== pfrA – Transcriptional regulator PfrA in Pseudomonas putida [Q88RE1] ==

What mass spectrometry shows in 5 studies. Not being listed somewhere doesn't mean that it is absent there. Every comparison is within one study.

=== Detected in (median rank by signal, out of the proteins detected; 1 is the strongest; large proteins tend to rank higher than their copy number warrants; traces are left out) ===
* cultured cells; no. 830 of 1900 (5 studies, 660 to 1300)

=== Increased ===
* Pseudomonas putida KT2440 wild-type cells carrying plasmid pTE518; 1 g/L isoprenol vs glucose: 1.9× (n=2)
* Pseudomonas putida KT2440 wild-type cells carrying plasmid pTE518; 2 g/L isoprenol vs glucose: 1.7× (n=2)